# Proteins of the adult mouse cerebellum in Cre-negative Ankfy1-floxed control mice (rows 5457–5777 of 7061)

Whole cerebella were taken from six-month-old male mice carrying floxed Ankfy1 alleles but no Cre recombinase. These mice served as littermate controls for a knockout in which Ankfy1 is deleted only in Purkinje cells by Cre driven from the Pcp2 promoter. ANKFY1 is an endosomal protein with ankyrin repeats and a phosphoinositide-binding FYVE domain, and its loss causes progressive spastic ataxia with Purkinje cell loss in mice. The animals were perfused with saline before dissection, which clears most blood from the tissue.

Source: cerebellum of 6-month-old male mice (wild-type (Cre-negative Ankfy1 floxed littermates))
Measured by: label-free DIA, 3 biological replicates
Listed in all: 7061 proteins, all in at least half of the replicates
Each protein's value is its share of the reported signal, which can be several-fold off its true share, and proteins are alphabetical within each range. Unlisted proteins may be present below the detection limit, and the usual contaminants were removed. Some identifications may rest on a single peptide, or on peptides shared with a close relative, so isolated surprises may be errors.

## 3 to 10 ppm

| Gene name | Accession | Description |
| --- | --- | --- |
| Aatf | Q9JKX4 | Protein AATF |
| Adam9 | Q61072 | Disintegrin and metalloproteinase domain-containing protein 9 |
| Adgrg1 | Q8K209 | Adhesion G-protein coupled receptor G1 |
| Ahi1 | Q8K3E5 | Jouberin |
| Ahsa2 | Q8N9S3 | Activator of 90 kDa heat shock protein ATPase homolog 2 |
| Akap9 | Q70FJ1 | A-kinase anchor protein 9 |
| Aktip | Q64362 | AKT-interacting protein |
| Aldh3a1 | P47739 | Aldehyde dehydrogenase, dimeric NADP-preferring |
| Alg14 | Q9D081 | UDP-N-acetylglucosamine transferase subunit ALG14 |
| Anapc2 | Q8BZQ7 | Anaphase-promoting complex subunit 2 |
| Ankib1 | Q6ZPS6 | Ankyrin repeat and IBR domain-containing protein 1 |
| Ano6 | Q6P9J9 | Anoctamin-6 |
| Aoc3 | O70423 | Amine oxidase [copper-containing] 3 |
| Ap4s1 | Q9WVL1 | AP-4 complex subunit sigma-1 |
| Arhgef10l | A2AWP8 | Rho guanine nucleotide exchange factor 10-like protein |
| Arid2 | E9Q7E2 | AT-rich interactive domain-containing protein 2 |
| Atg101 | Q9D8Z6 | Autophagy-related protein 101 |
| Atg2a | Q6P4T0 | Autophagy-related protein 2 homolog A |
| Atg4b | Q8BGE6 | Cysteine protease ATG4B |
| Atn1 | O35126 | Atrophin-1 |
| B2m | P01887 | Beta-2-microglobulin |
| B4galnt1 | Q09200 | Beta-1,4 N-acetylgalactosaminyltransferase 1 |
| B4gat1 | Q8BWP8 | Beta-1,4-glucuronyltransferase 1 |
| Bche | Q03311 | Cholinesterase |
| Bcl7c | O08664 | B-cell CLL/lymphoma 7 protein family member C |
| Bloc1s6 | Q9R0C0 | Biogenesis of lysosome-related organelles complex 1 subunit 6 |
| Brpf1 | B2RRD7 | Peregrin |
| Bysl | O54825 | Bystin |
| C2cd4c | Q5HZI2 | C2 calcium-dependent domain-containing protein 4C |
| Cactin | Q9CS00 | Splicing factor Cactin |
| Calcrl | Q9R1W5 | Calcitonin gene-related peptide type 1 receptor |
| Camkv | Q3UHL1 | CaM kinase-like vesicle-associated protein |
| Capn7 | Q9R1S8 | Calpain-7 |
| Cblb | Q3TTA7 | E3 ubiquitin-protein ligase CBL-B |
| Ccdc59 | Q8R2N0 | Thyroid transcription factor 1-associated protein 26 |
| Ccdc91 | Q9D8L5 | Coiled-coil domain-containing protein 91 |
| Cd2ap | Q9JLQ0 | CD2-associated protein |
| Cd99l2 | Q8BIF0 | CD99 antigen-like protein 2 |
| Cdc34 | Q8CFI2 | Ubiquitin-conjugating enzyme E2 R1 |
| Cdc42ep2 | Q8JZX9 | Cdc42 effector protein 2 |
| Cdh24 | Q6PFX6 | Cadherin-24 |
| Cdk5r1 | P61809 | Cyclin-dependent kinase 5 activator 1 |
| Cers2 | Q924Z4 | Ceramide synthase 2 |
| Chchd4 | Q8VEA4 | Mitochondrial intermembrane space import and assembly protein 40 |
| Chd2 | E9PZM4 | Chromodomain-helicase-DNA-binding protein 2 |
| Clec3b | P43025 | Tetranectin |
| Clgn | P52194 | Calmegin |
| Coa6 | Q8BGD8 | Cytochrome c oxidase assembly factor 6 homolog |
| Cog1 | Q9Z160 | Conserved oligomeric Golgi complex subunit 1 |
| Cog2 | Q921L5 | Conserved oligomeric Golgi complex subunit 2 |
| Colgalt1 | Q8K297 | Procollagen galactosyltransferase 1 |
| Commd1 | Q8K4M5 | COMM domain-containing protein 1 |
| Commd8 | Q9CZG3 | COMM domain-containing protein 8 |
| Ctif | Q6PEE2 | CBP80/20-dependent translation initiation factor |
| Cttnbp2nl | Q99LJ0 | CTTNBP2 N-terminal-like protein |
| Custos | Q3UY34 | Protein CUSTOS |
| Cyhr1 | Q9QXA1 | Cysteine and histidine-rich protein 1 |
| Cyp27a1 | Q9DBG1 | Sterol 26-hydroxylase, mitochondrial |
| Cyp2s1 | Q9DBX6 | Cytochrome P450 2S1 |
| Dbndd1 | Q9CZ00 | Dysbindin domain-containing protein 1 |
| Dcaf1 | Q80TR8 | DDB1- and CUL4-associated factor 1 |
| Dcp1a | Q91YD3 | mRNA-decapping enzyme 1A |
| Depdc5 | P61460 | GATOR1 complex protein DEPDC5 |
| Dmap1 | Q9JI44 | DNA methyltransferase 1-associated protein 1 |
| Dnaaf10 | Q8BGF3 | Dynein axonemal assembly factor 10 |
| Dnajc15 | Q78YY6 | DnaJ homolog subfamily C member 15 |
| Dnajc27 | Q8CFP6 | DnaJ homolog subfamily C member 27 |
| Dnal1 | Q05A62 | Dynein axonemal light chain 1 |
| Dock11 | A2AF47 | Dedicator of cytokinesis protein 11 |
| Dop1a | Q8BL99 | Protein DOP1A |
| Dusp23 | Q6NT99 | Dual specificity protein phosphatase 23 |
| Dvl1 | P51141 | Segment polarity protein dishevelled homolog DVL-1 |
| Eif4e2 | Q8BMB3 | Eukaryotic translation initiation factor 4E type 2 |
| Emg1 | O35130 | Ribosomal RNA small subunit methyltransferase NEP1 |
| Engase | Q8BX80 | Cytosolic endo-beta-N-acetylglucosaminidase |
| Entpd5 | Q9WUZ9 | Ectonucleoside triphosphate diphosphohydrolase 5 |
| Eogt | Q8BYW9 | EGF domain-specific O-linked N-acetylglucosamine transferase |
| Epha4 | Q03137 | Ephrin type-A receptor 4 |
| Ercc2 | O08811 | General transcription and DNA repair factor IIH helicase subunit XPD |
| Ercc3 | P49135 | General transcription and DNA repair factor IIH helicase/translocase subunit XPB |
| Etfrf1 | Q91V16 | Electron transfer flavoprotein regulatory factor 1 |
| Exosc4 | Q921I9 | Exosome complex component RRP41 |
| Exosc9 | Q9JHI7 | Exosome complex component RRP45 |
| Exph5 | Q0VAV2 | Exophilin-5 |
| Fa2h | Q5MPP0 | Fatty acid 2-hydroxylase |
| Fam185a | Q7TPD2 | Protein FAM185A |
| Fam3c | Q91VU0 | Protein FAM3C |
| Fam50a | Q9WV03 | Protein FAM50A |
| Fam76b | Q80XP8 | Protein FAM76B |
| Far1 | Q922J9 | Fatty acyl-CoA reductase 1 |
| Fbxo4 | Q8CHQ0 | F-box only protein 4 |
| Fcho2 | Q3UQN2 | F-BAR domain only protein 2 |
| Fkbp5 | Q64378 | Peptidyl-prolyl cis-trans isomerase FKBP5 |
| Fmo5 | P97872 | Flavin-containing monooxygenase 5 |
| Fnbp1l | Q8K012 | Formin-binding protein 1-like |
| Frs2 | Q8C180 | Fibroblast growth factor receptor substrate 2 |
| Fzd7 | Q61090 | Frizzled-7 |
| Gabarap | Q9DCD6 | Gamma-aminobutyric acid receptor-associated protein |
| Galnt2 | Q6PB93 | Polypeptide N-acetylgalactosaminyltransferase 2 |
| Gan | Q8CA72 | Gigaxonin |
| Gatb | Q99JT1 | Glutamyl-tRNA(Gln) amidotransferase subunit B, mitochondrial |
| Gdap2 | Q9DBL2 | Ganglioside-induced differentiation-associated protein 2 |
| Glmn | Q8BZM1 | Glomulin |
| Golga1 | Q9CW79 | Golgin subfamily A member 1 |
| Gon4l | Q9DB00 | GON-4-like protein |
| Gpaa1 | Q9WTK3 | GPI-anchor transamidase component GPAA1 |
| Gpalpp1 | Q69ZC8 | GPALPP motifs-containing protein 1 |
| Gpam | Q61586 | Glycerol-3-phosphate acyltransferase 1, mitochondrial |
| Gpc5 | Q8CAL5 | Glypican-5 |
| Gpr107 | Q8BUV8 | Protein GPR107 |
| Gpx7 | Q99LJ6 | Glutathione peroxidase 7 |
| Grid1 | Q61627 | Glutamate receptor ionotropic, delta-1 |
| Grk5 | Q8VEB1 | G protein-coupled receptor kinase 5 |
| Gtf2h4 | O70422 | General transcription factor IIH subunit 4 |
| Gusb | P12265 | Beta-glucuronidase |
| Hapln3 | Q80WM5 | Hyaluronan and proteoglycan link protein 3 |
| Helz | Q6DFV5 | Probable helicase with zinc finger domain |
| Herc2 | Q4U2R1 | E3 ubiquitin-protein ligase HERC2 |
| Hook1 | Q8BIL5 | Protein Hook homolog 1 |
| Hoxa1 | P09022 | Homeobox protein Hox-A1 |
| Hrh1 | P70174 | Histamine H1 receptor |
| Icam2 | P35330 | Intercellular adhesion molecule 2 |
| Ift25 | Q9D6H2 | Intraflagellar transport protein 25 homolog |
| Il1rap | Q61730 | Interleukin-1 receptor accessory protein |
| Impa2 | Q91UZ5 | Inositol monophosphatase 2 |
| Inpp5e | Q9JII1 | Phosphatidylinositol polyphosphate 5-phosphatase type IV |
| Ipo13 | Q8K0C1 | Importin-13 |
| Itfg2 | Q91WI7 | KICSTOR complex protein ITFG2 |
| Jcad | Q5DTX6 | Junctional cadherin 5-associated protein |
| Kctd6 | Q8BNL5 | BTB/POZ domain-containing protein KCTD6 |
| Kdm3b | Q6ZPY7 | Lysine-specific demethylase 3B |
| Kiaa0319l | Q8K135 | Dyslexia-associated protein KIAA0319-like protein |
| Kif1c | O35071 | Kinesin-like protein KIF1C |
| Klhdc2 | Q4G5Y1 | Kelch domain-containing protein 2 |
| Klhl11 | Q8CE33 | Kelch-like protein 11 |
| Krit1 | Q6S5J6 | Krev interaction trapped protein 1 |
| Kti12 | Q9D1R2 | Protein KTI12 homolog |
| Las1l | A2BE28 | Ribosomal biogenesis protein LAS1L |
| Lgals3bp | Q07797 | Galectin-3-binding protein |
| Lgals8 | Q9JL15 | Galectin-8 |
| Lhfpl6 | Q8BM86 | LHFPL tetraspan subfamily member 6 protein |
| Lifr | P42703 | Leukemia inhibitory factor receptor |
| Lrfn3 | Q8BLY3 | Leucine-rich repeat and fibronectin type-III domain-containing protein 3 |
| Lrrc4 | Q99PH1 | Leucine-rich repeat-containing protein 4 |
| Lrrtm4 | Q80XG9 | Leucine-rich repeat transmembrane neuronal protein 4 |
| Lyst | P97412 | Lysosomal-trafficking regulator |
| Lzts2 | Q91YU6 | Leucine zipper putative tumor suppressor 2 |
| Maco1 | Q7TQE6 | Macoilin |
| Magt1 | Q9CQY5 | Dolichyl-diphosphooligosaccharide--protein glycosyltransferase subunit MAGT1 |
| Manba | Q8K2I4 | Beta-mannosidase |
| Map3k12 | Q60700 | Mitogen-activated protein kinase kinase kinase 12 |
| Map9 | Q3TRR0 | Microtubule-associated protein 9 |
| Mapk8ip2 | Q9ERE9 | C-Jun-amino-terminal kinase-interacting protein 2 |
| Matk | P41242 | Megakaryocyte-associated tyrosine-protein kinase |
| Mbnl1 | Q9JKP5 | Muscleblind-like protein 1 |
| Mcm3ap | Q9WUU9 | Germinal-center associated nuclear protein |
| Mcrip2 | Q9CQB2 | MAPK regulated corepressor interacting protein 2 |
| Mdga2 | P60755 | MAM domain-containing glycosylphosphatidylinositol anchor protein 2 |
| Med1 | Q925J9 | Mediator of RNA polymerase II transcription subunit 1 |
| Med10 | Q9CXU0 | Mediator of RNA polymerase II transcription subunit 10 |
| Med14 | A2ABV5 | Mediator of RNA polymerase II transcription subunit 14 |
| Mib2 | Q8R516 | E3 ubiquitin-protein ligase MIB2 |
| Mif4gd | Q3UBZ5 | MIF4G domain-containing protein |
| Mospd2 | Q9CWP6 | Motile sperm domain-containing protein 2 |
| Mpp7 | Q8BVD5 | MAGUK p55 subfamily member 7 |
| Mrpl10 | Q3TBW2 | Large ribosomal subunit protein uL10m |
| Mrpl3 | Q99N95 | Large ribosomal subunit protein uL3m |
| Mrpl46 | Q9EQI8 | Large ribosomal subunit protein mL46 |
| Mrpl50 | Q8VDT9 | Large ribosomal subunit protein mL50 |
| Mrps17 | Q9CQE3 | Small ribosomal subunit protein uS17m |
| Mrps25 | Q9D125 | Small ribosomal subunit protein mS25 |
| Msh3 | P13705 | DNA mismatch repair protein Msh3 |
| Mt1 | P02802 | Metallothionein-1 |
| Mtcl2 | E1U8D0 | Microtubule cross-linking factor 2 |
| Mtif3 | Q9CZD5 | Translation initiation factor IF-3, mitochondrial |
| Mto1 | Q923Z3 | 5-taurinomethyluridine-[tRNA] synthase subunit MTO1, mitochondrial |
| Mtr | A6H5Y3 | Methionine synthase |
| Myh6 | Q02566 | Myosin-6 |
| Nav1 | Q8CH77 | Neuron navigator 1 |
| Ndc1 | Q8VCB1 | Nucleoporin NDC1 |
| Ndn | P25233 | Necdin |
| Ndufaf6 | A2AIL4 | NADH dehydrogenase (ubiquinone) complex I, assembly factor 6 |
| Nes | Q6P5H2 | Nestin |
| Nf2 | P46662 | Merlin |
| Nhp2 | Q9CRB2 | H/ACA ribonucleoprotein complex subunit 2 |
| Nmnat2 | Q8BNJ3 | Nicotinamide/nicotinic acid mononucleotide adenylyltransferase 2 |
| Nop16 | Q9CPT5 | Nucleolar protein 16 |
| Nop2 | Q922K7 | 28S rRNA (cytosine-C(5))-methyltransferase |
| Npr1 | P18293 | Atrial natriuretic peptide receptor 1 |
| Nrip3 | Q9JJR9 | Nuclear receptor-interacting protein 3 |
| Nsmce1 | Q9D720 | Non-structural maintenance of chromosomes element 1 homolog |
| Nsmce3 | Q9CPR8 | Non-structural maintenance of chromosomes element 3 homolog |
| Nub1 | P54729 | NEDD8 ultimate buster 1 |
| Nudt13 | Q8JZU0 | NAD(P)H pyrophosphatase NUDT13, mitochondrial |
| Nudt8 | Q9CR24 | Mitochondrial coenzyme A diphosphatase NUDT8 |
| Pank1 | Q8K4K6 | Pantothenate kinase 1 |
| Parp12 | Q8BZ20 | Protein mono-ADP-ribosyltransferase PARP12 |
| Parvb | Q9ES46 | Beta-parvin |
| Pbx1 | P41778 | Pre-B-cell leukemia transcription factor 1 |
| Pcyt1b | Q811Q9 | Choline-phosphate cytidylyltransferase B |
| Pdcd4 | Q61823 | Programmed cell death protein 4 |
| Pdlim2 | Q8R1G6 | PDZ and LIM domain protein 2 |
| Pes1 | Q9EQ61 | Pescadillo homolog |
| Pet117 | P0DJF2 | Protein PET117 homolog, mitochondrial |
| Pex16 | Q91XC9 | Peroxisomal membrane protein PEX16 |
| Pfkfb4 | Q6DTY7 | 6-phosphofructo-2-kinase/fructose-2,6-bisphosphatase 4 |
| Phf10 | Q9D8M7 | PHD finger protein 10 |
| Phospho2 | Q9D9M5 | Pyridoxal phosphate phosphatase PHOSPHO2 |
| Pianp | Q6P1B3 | PILR alpha-associated neural protein |
| Pias1 | O88907 | E3 SUMO-protein ligase PIAS1 |
| Pik3cb | Q8BTI9 | Phosphatidylinositol 4,5-bisphosphate 3-kinase catalytic subunit beta isoform |
| Pkib | Q04758 | cAMP-dependent protein kinase inhibitor beta |
| Pklr | P53657 | Pyruvate kinase PKLR |
| Plat | P11214 | Tissue-type plasminogen activator |
| Polr2m | Q6P6I6 | DNA-directed RNA polymerase II subunit GRINL1A |
| Ppif | Q99KR7 | Peptidyl-prolyl cis-trans isomerase F, mitochondrial |
| Ppm1d | Q9QZ67 | Protein phosphatase 1D |
| Ppp1r10 | Q80W00 | Serine/threonine-protein phosphatase 1 regulatory subunit 10 |
| Prcp | Q7TMR0 | Lysosomal Pro-X carboxypeptidase |
| Prr3 | Q811B5 | Proline-rich protein 3 |
| Psmb10 | O35955 | Proteasome subunit beta type-10 |
| Ptgfrn | Q9WV91 | Prostaglandin F2 receptor negative regulator |
| Ptprg | Q05909 | Receptor-type tyrosine-protein phosphatase gamma |
| Pus7 | Q91VU7 | Pseudouridylate synthase 7 homolog |
| Pwp1 | Q99LL5 | Periodic tryptophan protein 1 homolog |
| Pwwp3a | Q6DID5 | PWWP domain-containing DNA repair factor 3A |
| R3hcc1 | Q8BSI6 | R3H and coiled-coil domain-containing protein 1 |
| R3hdm2 | Q80TM6 | R3H domain-containing protein 2 |
| Rab27b | Q99P58 | Ras-related protein Rab-27B |
| Rabep2 | Q91WG2 | Rab GTPase-binding effector protein 2 |
| Rap2c | Q8BU31 | Ras-related protein Rap-2c |
| Rasal1 | Q9Z268 | RasGAP-activating-like protein 1 |
| Rasip1 | Q3U0S6 | Ras-interacting protein 1 |
| Rbm12b2 | Q66JV4 | RNA-binding protein 12B-B |
| Rbm15b | Q6PHZ5 | Putative RNA-binding protein 15B |
| Rbm28 | Q8CGC6 | RNA-binding protein 28 |
| Rcor3 | Q6PGA0 | REST corepressor 3 |
| Rere | Q80TZ9 | Arginine-glutamic acid dipeptide repeats protein |
| Retreg3 | Q9CQV4 | Reticulophagy regulator 3 |
| Rftn1 | Q6A0D4 | Raftlin |
| Rint1 | Q8BZ36 | RAD50-interacting protein 1 |
| Riok3 | Q9DBU3 | Serine/threonine-protein kinase RIO3 |
| Rnd2 | Q9QYM5 | Rho-related GTP-binding protein RhoN |
| Rnf25 | Q9QZR0 | E3 ubiquitin-protein ligase RNF25 |
| Rnf31 | Q924T7 | E3 ubiquitin-protein ligase RNF31 |
| rp9 | P97762 | Retinitis pigmentosa 9 protein homolog |
| Rpf2 | Q9JJ80 | Ribosome production factor 2 homolog |
| Rps6kc1 | Q8BLK9 | Ribosomal protein S6 kinase delta-1 |
| Rrp9 | Q91WM3 | U3 small nucleolar RNA-interacting protein 2 |
| Rsbn1 | Q80T69 | Lysine-specific demethylase 9 |
| Samd4b | Q80XS6 | Protein Smaug homolog 2 |
| Scpep1 | Q920A5 | Retinoid-inducible serine carboxypeptidase |
| Scrt1 | Q99M85 | Transcriptional repressor scratch 1 |
| Sdsl | Q8R238 | Serine dehydratase-like |
| Selenon | D3Z2R5 | Selenoprotein N |
| Septin10 | Q8C650 | Septin-10 |
| Sfr1 | Q8BP27 | Swi5-dependent recombination DNA repair protein 1 homolog |
| Sgpp1 | Q9JI99 | Sphingosine-1-phosphate phosphatase 1 |
| Sh3bp1 | P55194 | SH3 domain-binding protein 1 |
| Siae | P70665 | Sialate O-acetylesterase |
| Slc25a35 | Q5SWT3 | Solute carrier family 25 member 35 |
| Slc38a2 | Q8CFE6 | Sodium-coupled neutral amino acid symporter 2 |
| Slc4a2 | P13808 | Anion exchange protein 2 |
| Slitrk2 | Q810C0 | SLIT and NTRK-like protein 2 |
| Slitrk5 | Q810B7 | SLIT and NTRK-like protein 5 |
| Smarcc1 | P97496 | SWI/SNF complex subunit SMARCC1 |
| Smarcd2 | Q99JR8 | SWI/SNF-related matrix-associated actin-dependent regulator of chromatin subfamily D member 2 |
| Smarcd3 | Q6P9Z1 | SWI/SNF-related matrix-associated actin-dependent regulator of chromatin subfamily D member 3 |
| Smyd3 | Q9CWR2 | Histone-lysine N-methyltransferase SMYD3 |
| Soat1 | Q61263 | Sterol O-acyltransferase 1 |
| Sos2 | Q02384 | Son of sevenless homolog 2 |
| Sowahb | Q8BZW2 | Ankyrin repeat domain-containing protein SOWAHB |
| Srd5a3 | Q9WUP4 | Polyprenal reductase |
| Ss18 | Q62280 | Protein SSXT |
| St3gal2 | Q11204 | CMP-N-acetylneuraminate-beta-galactosamide-alpha-2,3-sialyltransferase 2 |
| St8sia5 | P70126 | Alpha-2,8-sialyltransferase 8E |
| Stk32c | Q8QZV4 | Serine/threonine-protein kinase 32C |
| Stn1 | Q8K2X3 | CST complex subunit STN1 |
| Stom | P54116 | Stomatin |
| Stx17 | Q9D0I4 | Syntaxin-17 |
| Syf2 | Q9D198 | Pre-mRNA-splicing factor SYF2 |
| Szrd1 | Q6NXN1 | SUZ RNA-binding domain-containing |
| Taf12 | Q8VE65 | Transcription initiation factor TFIID subunit 12 |
| Taf7 | Q9R1C0 | Transcription initiation factor TFIID subunit 7 |
| Tgs1 | Q923W1 | Trimethylguanosine synthase |
| Thoc7 | Q7TMY4 | THO complex subunit 7 homolog |
| Tiam2 | Q6ZPF3 | Rho guanine nucleotide exchange factor TIAM2 |
| Tigd2 | Q0VBL1 | Tigger transposable element-derived protein 2 |
| Tmcc3 | Q8R310 | Transmembrane and coiled-coil domain protein 3 |
| Tmem25 | Q9DCF1 | Transmembrane protein 25 |
| Tmem87a | Q8BXN9 | Transmembrane protein 87A |
| Tox4 | Q8BU11 | TOX high mobility group box family member 4 |
| Tp53rkb | Q99PW4 | EKC/KEOPS complex subunit Tp53rkb |
| Trmu | Q9DAT5 | Mitochondrial tRNA-specific 2-thiouridylase 1 |
| Ttbk1 | Q6PCN3 | Tau-tubulin kinase 1 |
| Ttc33 | Q9D6K7 | Tetratricopeptide repeat protein 33 |
| Tulp3 | O88413 | Tubby-related protein 3 |
| Tvp23b | Q9D8T4 | Golgi apparatus membrane protein TVP23 homolog B |
| Uevld | Q3U1V6 | Ubiquitin-conjugating enzyme E2 variant 3 |
| Ulk1 | O70405 | Serine/threonine-protein kinase ULK1 |
| Usp25 | P57080 | Ubiquitin carboxyl-terminal hydrolase 25 |
| Usp3 | Q91W36 | Ubiquitin carboxyl-terminal hydrolase 3 |
| Usp38 | Q8BW70 | Ubiquitin carboxyl-terminal hydrolase 38 |
| Ust | Q8BUB6 | Uronyl 2-sulfotransferase |
| Utp14a | Q640M1 | U3 small nucleolar RNA-associated protein 14 homolog A |
| Vezt | Q3ZK22 | Vezatin |
| Vmp1 | Q99KU0 | Vacuole membrane protein 1 |
| Vps37c | Q8R105 | Vacuolar protein sorting-associated protein 37C |
| Vps9d1 | Q8C190 | VPS9 domain-containing protein 1 |
| Vrk3 | Q8K3G5 | Serine/threonine-protein kinase VRK3 |
| Vtn | P29788 | Vitronectin |
| Wac | Q924H7 | WW domain-containing adapter protein with coiled-coil |
| Wdr6 | Q99ME2 | tRNA (34-2'-O)-methyltransferase regulator WDR6 |
| Wls | Q6DID7 | Protein wntless homolog |
| Wwp2 | Q9DBH0 | NEDD4-like E3 ubiquitin-protein ligase WWP2 |
| Zbtb20 | Q8K0L9 | Zinc finger and BTB domain-containing protein 20 |
| Zdhhc8 | Q5Y5T5 | Palmitoyltransferase ZDHHC8 |
| Znf260 | Q62513 | Zinc finger protein 260 |
| Znf346 | Q9R0B7 | Zinc finger protein 346 |
| Znf592 | Q8BHZ4 | Zinc finger protein 592 |
| Znf800 | Q0VEE6 | Zinc finger protein 800 |